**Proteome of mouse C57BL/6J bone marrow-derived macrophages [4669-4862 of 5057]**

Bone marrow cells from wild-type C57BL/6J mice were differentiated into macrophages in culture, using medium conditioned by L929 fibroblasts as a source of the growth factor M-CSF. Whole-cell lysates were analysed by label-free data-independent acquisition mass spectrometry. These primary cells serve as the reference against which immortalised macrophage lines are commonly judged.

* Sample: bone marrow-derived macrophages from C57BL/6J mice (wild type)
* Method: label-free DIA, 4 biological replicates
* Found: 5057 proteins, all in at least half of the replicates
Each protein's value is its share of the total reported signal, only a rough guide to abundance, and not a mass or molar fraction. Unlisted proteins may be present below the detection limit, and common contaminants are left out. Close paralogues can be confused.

| Rank | Gene name | Protein | Abundance (ppm) | Detected in |
| --- | --- | --- | --- | --- |
| 4669 | Trpm7 | Transient receptor potential cation channel subfamily M member 7 | 1.8 | 2/4 |
| 4670 | Eif2b5 | Translation initiation factor eIF2B subunit epsilon | 1.8 | 2/4 |
| 4671 | Wipi2 | WD repeat domain phosphoinositide-interacting protein 2 | 1.8 | 2/4 |
| 4672 | Pmm1 | Phosphomannomutase 1 | 1.8 | 3/4 |
| 4673 | Cdk9 | Cyclin-dependent kinase 9 | 1.8 | 2/4 |
| 4674 | Polr2m | DNA-directed RNA polymerase II subunit GRINL1A | 1.8 | 3/4 |
| 4675 | Fmc1 | Protein FMC1 homolog | 1.8 | 2/4 |
| 4676 | Abt1 | Activator of basal transcription 1 | 1.8 | 2/4 |
| 4677 | Q9CYI0 | Protein Njmu-R1 | 1.8 | 3/4 |
| 4678 | Hat1 | Histone acetyltransferase type B catalytic subunit | 1.8 | 3/4 |
| 4679 | Ppp3r1 | Calcineurin subunit B type 1 | 1.8 | 3/4 |
| 4680 | Arl6ip4 | ADP-ribosylation factor-like protein 6-interacting protein 4 | 1.8 | 3/4 |
| 4681 | Ankib1 | Ankyrin repeat and IBR domain-containing protein 1 | 1.7 | 2/4 |
| 4682 | Pik3r6 | Phosphoinositide 3-kinase regulatory subunit 6 | 1.7 | 4/4 |
| 4683 | Rere | Arginine-glutamic acid dipeptide repeats protein | 1.7 | 4/4 |
| 4684 | Ddx28 | Probable ATP-dependent RNA helicase DDX28 | 1.7 | 2/4 |
| 4685 | Hgh1 | Protein HGH1 homolog | 1.7 | 3/4 |
| 4686 | Rpap1 | RNA polymerase II-associated protein 1 | 1.7 | 2/4 |
| 4687 | Rit1 | GTP-binding protein Rit1 | 1.7 | 3/4 |
| 4688 | Srd5a3 | Polyprenal reductase | 1.7 | 3/4 |
| 4689 | Ints6 | Integrator complex subunit 6 | 1.7 | 2/4 |
| 4690 | Snrnp27 | U4/U6.U5 small nuclear ribonucleoprotein 27 kDa protein | 1.7 | 3/4 |
| 4691 | Mnt | Max-binding protein MNT | 1.7 | 3/4 |
| 4692 | Dnajc17 | DnaJ homolog subfamily C member 17 | 1.7 | 4/4 |
| 4693 | Bloc1s6 | Biogenesis of lysosome-related organelles complex 1 subunit 6 | 1.7 | 3/4 |
| 4694 | Ipo11 | Importin-11 | 1.7 | 2/4 |
| 4695 | Relch | RAB11-binding protein RELCH | 1.7 | 4/4 |
| 4696 | Lrrc8a | Volume-regulated anion channel subunit LRRC8A | 1.7 | 2/4 |
| 4697 | Trim65 | E3 ubiquitin-protein ligase TRIM65 | 1.7 | 4/4 |
| 4698 | Ccnl2 | Cyclin-L2 | 1.7 | 3/4 |
| 4699 | Atad2 | ATPase family AAA domain-containing protein 2 | 1.7 | 2/4 |
| 4700 | Anapc4 | Anaphase-promoting complex subunit 4 | 1.7 | 2/4 |
| 4701 | Galnt6 | Polypeptide N-acetylgalactosaminyltransferase 6 | 1.7 | 3/4 |
| 4702 | Tgs1 | Trimethylguanosine synthase | 1.7 | 2/4 |
| 4703 | Peds1 | Plasmanylethanolamine desaturase 1 | 1.7 | 3/4 |
| 4704 | Ube2s | Ubiquitin-conjugating enzyme E2 S | 1.7 | 4/4 |
| 4705 | Deptor | DEP domain-containing mTOR-interacting protein | 1.7 | 2/4 |
| 4706 | Arb2a | Cotranscriptional regulator ARB2A | 1.7 | 2/4 |
| 4707 | Arhgef40 | Rho guanine nucleotide exchange factor 40 | 1.7 | 3/4 |
| 4708 | Snx7 | Sorting nexin-7 | 1.7 | 3/4 |
| 4709 | Mtmr2 | Phosphatidylinositol-3,5-bisphosphate 3-phosphatase MTMR2 | 1.7 | 2/4 |
| 4710 | Edem3 | ER degradation-enhancing alpha-mannosidase-like protein 3 | 1.7 | 2/4 |
| 4711 | Dph2 | 2-(3-amino-3-carboxypropyl)histidine synthase subunit 2 | 1.6 | 3/4 |
| 4712 | Pdcl | Phosducin-like protein | 1.6 | 3/4 |
| 4713 | Ngdn | Neuroguidin | 1.6 | 4/4 |
| 4714 | Wdr45b | WD repeat domain phosphoinositide-interacting protein 3 | 1.6 | 3/4 |
| 4715 | Tprkb | EKC/KEOPS complex subunit Tprkb | 1.6 | 2/4 |
| 4716 | Phf10 | PHD finger protein 10 | 1.6 | 3/4 |
| 4717 | RO60 | RNA-binding protein Ro60 | 1.6 | 2/4 |
| 4718 | Tmem131 | Transmembrane protein 131 | 1.6 | 4/4 |
| 4719 | Tnrc6a | Trinucleotide repeat-containing gene 6A protein | 1.6 | 2/4 |
| 4720 | Gdpd5 | Glycerophosphodiester phosphodiesterase domain-containing protein 5 | 1.6 | 3/4 |
| 4721 | Polr1b | DNA-directed RNA polymerase I subunit RPA2 | 1.6 | 2/4 |
| 4722 | Nudt19 | Acyl-coenzyme A diphosphatase NUDT19 | 1.6 | 3/4 |
| 4723 | Senp7 | Sentrin-specific protease 7 | 1.6 | 4/4 |
| 4724 | Nubp1 | Cytosolic Fe-S cluster assembly factor NUBP1 | 1.6 | 2/4 |
| 4725 | Rif1 | Telomere-associated protein RIF1 | 1.6 | 2/4 |
| 4726 | Nelfcd | Negative elongation factor D | 1.6 | 2/4 |
| 4727 | Ubr7 | Putative E3 ubiquitin-protein ligase UBR7 | 1.6 | 3/4 |
| 4728 | Fchsd1 | F-BAR and double SH3 domains protein 1 | 1.6 | 4/4 |
| 4729 | Arih2 | E3 ubiquitin-protein ligase ARIH2 | 1.6 | 3/4 |
| 4730 | Mocs3 | Adenylyltransferase and sulfurtransferase MOCS3 | 1.5 | 3/4 |
| 4731 | Dennd5a | DENN domain-containing protein 5A | 1.5 | 2/4 |
| 4732 | Abca9 | ATP-binding cassette sub-family A member 9 | 1.5 | 2/4 |
| 4733 | Cbx8 | Chromobox protein homolog 8 | 1.5 | 4/4 |
| 4734 | Rps6kc1 | Ribosomal protein S6 kinase delta-1 | 1.5 | 2/4 |
| 4735 | Trappc6a | Trafficking protein particle complex subunit 6A | 1.5 | 2/4 |
| 4736 | Sec14l1 | SEC14-like protein 1 | 1.5 | 2/4 |
| 4737 | Txnip | Thioredoxin-interacting protein | 1.5 | 2/4 |
| 4738 | Plcb2 | 1-phosphatidylinositol 4,5-bisphosphate phosphodiesterase beta-2 | 1.5 | 2/4 |
| 4739 | Znf263 | Zinc finger protein 263 | 1.5 | 3/4 |
| 4740 | Mef2c | Myocyte-specific enhancer factor 2C | 1.5 | 3/4 |
| 4741 | Stk17b | Serine/threonine-protein kinase 17B | 1.5 | 2/4 |
| 4742 | Dgkg | Diacylglycerol kinase gamma | 1.5 | 3/4 |
| 4743 | Lin54 | Protein lin-54 homolog | 1.5 | 3/4 |
| 4744 | Hmbox1 | Homeobox-containing protein 1 | 1.5 | 4/4 |
| 4745 | Bsn | Protein bassoon | 1.5 | 2/4 |
| 4746 | Romo1 | Reactive oxygen species modulator 1 | 1.5 | 2/4 |
| 4747 | Furin | Furin | 1.5 | 3/4 |
| 4748 | Slc26a2 | Sulfate transporter | 1.5 | 3/4 |
| 4749 | Whr1 | Winged helix repair factor 1 | 1.5 | 2/4 |
| 4750 | Pih1d1 | PIH1 domain-containing protein 1 | 1.5 | 2/4 |
| 4751 | Fbxl20 | F-box/LRR-repeat protein 20 | 1.5 | 2/4 |
| 4752 | Slc39a10 | Zinc transporter ZIP10 | 1.5 | 4/4 |
| 4753 | Kif15 | Kinesin-like protein KIF15 | 1.5 | 3/4 |
| 4754 | Tmem179b | Transmembrane protein 179B | 1.5 | 2/4 |
| 4755 | Tnks1bp1 | 182 kDa tankyrase-1-binding protein | 1.4 | 2/4 |
| 4756 | Cars2 | Probable cysteine--tRNA ligase, mitochondrial | 1.4 | 2/4 |
| 4757 | Snip1 | Smad nuclear-interacting protein 1 | 1.4 | 3/4 |
| 4758 | Ptdss2 | Phosphatidylserine synthase 2 | 1.4 | 2/4 |
| 4759 | Enpp1 | Ectonucleotide pyrophosphatase/phosphodiesterase family member 1 | 1.4 | 2/4 |
| 4760 | Smim12 | Small integral membrane protein 12 | 1.4 | 2/4 |
| 4761 | Wwox | WW domain-containing oxidoreductase | 1.4 | 3/4 |
| 4762 | Hdac5 | Histone deacetylase 5 | 1.4 | 2/4 |
| 4763 | Rpp40 | Ribonuclease P protein subunit p40 | 1.4 | 2/4 |
| 4764 | Gramd1b | Protein Aster-B | 1.4 | 3/4 |
| 4765 | Stambpl1 | AMSH-like protease | 1.4 | 2/4 |
| 4766 | Zswim8 | Zinc finger SWIM domain-containing protein 8 | 1.4 | 3/4 |
| 4767 | Khdc4 | KH homology domain-containing protein 4 | 1.4 | 2/4 |
| 4768 | Arl4c | ADP-ribosylation factor-like protein 4C | 1.4 | 2/4 |
| 4769 | Aph1a | Gamma-secretase subunit APH-1A | 1.4 | 2/4 |
| 4770 | Itgb1bp1 | Integrin beta-1-binding protein 1 | 1.4 | 2/4 |
| 4771 | Zfyve1 | Zinc finger FYVE domain-containing protein 1 | 1.4 | 2/4 |
| 4772 | Atf7 | Cyclic AMP-dependent transcription factor ATF-7 | 1.4 | 4/4 |
| 4773 | Cactin | Splicing factor Cactin | 1.4 | 3/4 |
| 4774 | Pram1 | PML-RARA-regulated adapter molecule 1 | 1.4 | 2/4 |
| 4775 | Nme7 | Nucleoside diphosphate kinase homolog 7 | 1.4 | 3/4 |
| 4776 | Pex13 | Peroxisomal membrane protein PEX13 | 1.4 | 2/4 |
| 4777 | Fnip2 | Folliculin-interacting protein 2 | 1.4 | 3/4 |
| 4778 | Armt1 | Damage-control phosphatase ARMT1 | 1.4 | 2/4 |
| 4779 | Spsb2 | SPRY domain-containing SOCS box protein 2 | 1.4 | 2/4 |
| 4780 | Ints1 | Integrator complex subunit 1 | 1.3 | 2/4 |
| 4781 | Rgl2 | Ral guanine nucleotide dissociation stimulator-like 2 | 1.3 | 2/4 |
| 4782 | Med17 | Mediator of RNA polymerase II transcription subunit 17 | 1.3 | 2/4 |
| 4783 | Yif1a | Protein YIF1A | 1.3 | 3/4 |
| 4784 | Jmjd6 | Bifunctional arginine demethylase and lysyl-hydroxylase JMJD6 | 1.3 | 3/4 |
| 4785 | Eif2b1 | Translation initiation factor eIF2B subunit alpha | 1.3 | 3/4 |
| 4786 | Znf148 | Zinc finger protein 148 | 1.3 | 3/4 |
| 4787 | Dip2a | Disco-interacting protein 2 homolog A | 1.3 | 3/4 |
| 4788 | Erg28 | Ergosterol biosynthetic protein 28 homolog | 1.3 | 2/4 |
| 4789 | Calcoco1 | Calcium-binding and coiled-coil domain-containing protein 1 | 1.3 | 3/4 |
| 4790 | Asah2 | Neutral ceramidase | 1.3 | 2/4 |
| 4791 | Ehmt2 | Histone-lysine N-methyltransferase EHMT2 | 1.3 | 2/4 |
| 4792 | Rmdn1 | Regulator of microtubule dynamics protein 1 | 1.3 | 2/4 |
| 4793 | Bri3 | Membrane protein BRI3 | 1.3 | 2/4 |
| 4794 | Cep131 | Centrosomal protein of 131 kDa | 1.3 | 3/4 |
| 4795 | Slc16a10 | Monocarboxylate transporter 10 | 1.3 | 3/4 |
| 4796 | Bet1l | BET1-like protein | 1.3 | 2/4 |
| 4797 | Noc4l | Nucleolar complex protein 4 homolog | 1.2 | 2/4 |
| 4798 | Nf2 | Merlin | 1.2 | 3/4 |
| 4799 | Gabpb2 | GA-binding protein subunit beta-2 | 1.2 | 2/4 |
| 4800 | Smc6 | Structural maintenance of chromosomes protein 6 | 1.2 | 2/4 |
| 4801 | Sfxn5 | Sideroflexin-5 | 1.2 | 2/4 |
| 4802 | Trem2 | Triggering receptor expressed on myeloid cells 2 | 1.2 | 2/4 |
| 4803 | Rgs1 | Regulator of G-protein signaling 1 | 1.2 | 3/4 |
| 4804 | Pogz | Pogo transposable element with ZNF domain | 1.2 | 2/4 |
| 4805 | Nudcd1 | NudC domain-containing protein 1 | 1.2 | 2/4 |
| 4806 | Rrp7a | Ribosomal RNA-processing protein 7 homolog A | 1.2 | 3/4 |
| 4807 | Mob3a | MOB kinase activator 3A | 1.2 | 2/4 |
| 4808 | Polr2h | DNA-directed RNA polymerases I, II, and III subunit RPABC3 | 1.2 | 2/4 |
| 4809 | rp9 | Retinitis pigmentosa 9 protein homolog | 1.2 | 2/4 |
| 4810 | Pusl1 | tRNA pseudouridine synthase-like 1 | 1.2 | 3/4 |
| 4811 | Arfrp1 | ADP-ribosylation factor-related protein 1 | 1.2 | 2/4 |
| 4812 | Abhd11 | sn-1-specific diacylglycerol lipase ABHD11 | 1.2 | 2/4 |
| 4813 | Frmd4a | FERM domain-containing protein 4A | 1.2 | 2/4 |
| 4814 | Ndufb7 | NADH dehydrogenase [ubiquinone] 1 beta subcomplex subunit 7 | 1.2 | 2/4 |
| 4815 | Ints14 | Integrator complex subunit 14 | 1.2 | 2/4 |
| 4816 | Ip6k1 | Inositol hexakisphosphate kinase 1 | 1.2 | 2/4 |
| 4817 | Il2rg | Cytokine receptor common subunit gamma | 1.2 | 3/4 |
| 4818 | Katna1 | Katanin p60 ATPase-containing subunit A1 | 1.2 | 2/4 |
| 4819 | Slc23a2 | Solute carrier family 23 member 2 | 1.2 | 2/4 |
| 4820 | Fkbpl | FK506-binding protein-like | 1.2 | 2/4 |
| 4821 | Wdr45 | WD repeat domain phosphoinositide-interacting protein 4 | 1.2 | 2/4 |
| 4822 | Spty2d1 | Protein SPT2 homolog | 1.2 | 2/4 |
| 4823 | Trmt10a | tRNA methyltransferase 10 homolog A | 1.2 | 3/4 |
| 4824 | Clec10a | C-type lectin domain family 10 member A | 1.2 | 2/4 |
| 4825 | Nktr | NK-tumor recognition protein | 1.2 | 2/4 |
| 4826 | Ap5z1 | AP-5 complex subunit zeta-1 | 1.2 | 2/4 |
| 4827 | Pdrg1 | p53 and DNA damage-regulated protein 1 | 1.2 | 2/4 |
| 4828 | Qsox2 | Sulfhydryl oxidase 2 | 1.2 | 2/4 |
| 4829 | Tec | Tyrosine-protein kinase Tec | 1.2 | 2/4 |
| 4830 | Filip1l | Filamin A-interacting protein 1-like | 1.2 | 2/4 |
| 4831 | Chm | Rab proteins geranylgeranyltransferase component A 1 | 1.2 | 2/4 |
| 4832 | Stard8 | StAR-related lipid transfer protein 8 | 1.1 | 2/4 |
| 4833 | Cdk2ap1/Cdk2ap2 | Cyclin-dependent kinase 2-associated protein 1 | 1.1 | 2/4 |
| 4834 | Gcfc2 | Intron Large complex component GCFC2 | 1.1 | 2/4 |
| 4835 | Socs6 | Suppressor of cytokine signaling 6 | 1.1 | 2/4 |
| 4836 | Tsc1 | Hamartin | 1.1 | 2/4 |
| 4837 | Pus10 | tRNA pseudouridine synthase Pus10 | 1.1 | 2/4 |
| 4838 | Parp10 | Protein mono-ADP-ribosyltransferase PARP10 | 1.1 | 2/4 |
| 4839 | Spg7 | Mitochondrial inner membrane m-AAA protease component paraplegin | 1.1 | 2/4 |
| 4840 | Secisbp2l | Selenocysteine insertion sequence-binding protein 2-like | 1.1 | 3/4 |
| 4841 | Wdr74 | WD repeat-containing protein 74 | 1.1 | 2/4 |
| 4842 | Ddx49 | Probable ATP-dependent RNA helicase DDX49 | 1.1 | 4/4 |
| 4843 | Shpk | Sedoheptulokinase | 1.1 | 2/4 |
| 4844 | Tlk1 | Serine/threonine-protein kinase tousled-like 1 | 1.1 | 2/4 |
| 4845 | Utp15 | U3 small nucleolar RNA-associated protein 15 homolog | 1.1 | 2/4 |
| 4846 | Alkbh6 | Probable RNA/DNA demethylase ALKBH6 | 1.1 | 2/4 |
| 4847 | Nup42 | Nucleoporin NUP42 | 1.1 | 2/4 |
| 4848 | Pex3 | Peroxisomal biogenesis factor 3 | 1.1 | 2/4 |
| 4849 | Pinx1 | PIN2/TERF1-interacting telomerase inhibitor 1 | 1.1 | 3/4 |
| 4850 | Hmgn1 | Non-histone chromosomal protein HMG-14 | 1.1 | 2/4 |
| 4851 | Kntc1 | Kinetochore-associated protein 1 | 1.1 | 2/4 |
| 4852 | Hscb | Iron-sulfur cluster co-chaperone protein HscB | 1.1 | 2/4 |
| 4853 | Tusc3 | Dolichyl-diphosphooligosaccharide--protein glycosyltransferase subunit TUSC3 | 1.1 | 2/4 |
| 4854 | Gpatch1 | G patch domain-containing protein 1 | 1 | 3/4 |
| 4855 | Pik3cb | Phosphatidylinositol 4,5-bisphosphate 3-kinase catalytic subunit beta isoform | 1 | 2/4 |
| 4856 | Spdl1 | Protein Spindly | 1 | 2/4 |
| 4857 | Rmnd5a | E3 ubiquitin-protein ligase RMND5A | 1 | 2/4 |
| 4858 | Rpf1 | Ribosome production factor 1 | 1 | 2/4 |
| 4859 | Zfyve16 | Zinc finger FYVE domain-containing protein 16 | 1 | 2/4 |
| 4860 | Tbc1d24 | TBC1 domain family member 24 | 1 | 2/4 |
| 4861 | Gpr107 | Protein GPR107 | 1 | 4/4 |
| 4862 | Ap4b1 | AP-4 complex subunit beta-1 | 1 | 2/4 |